Cpr57A (Cuticular protein 57A, isoform A) in Drosophila melanogaster [Q7K5J8]

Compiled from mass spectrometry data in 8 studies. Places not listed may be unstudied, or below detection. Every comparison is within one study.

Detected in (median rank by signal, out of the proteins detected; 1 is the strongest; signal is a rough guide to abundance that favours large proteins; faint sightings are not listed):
- prepupa; rank 120 of 6900 (1 study)
- larva; rank 410 of 5100 (2 studies, 190 to 620)
- female reproductive tract; rank 370 of 1700 (1 study)
- head; rank 1500 of 5300 (3 studies, 470 to 2400)
- whole body; rank 2900 of 4900 (2 studies, 1900 to 4000)

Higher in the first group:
- fat body of third instar Drosophila melanogaster larvae | POLγ exonuclease-deficient mtDNA mutator vs tamas wild-type control | 3.7x (n=4)

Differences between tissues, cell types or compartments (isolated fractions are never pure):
- Drosophila melanogaster | jump muscle vs flight muscle | 1.3x higher (n=2)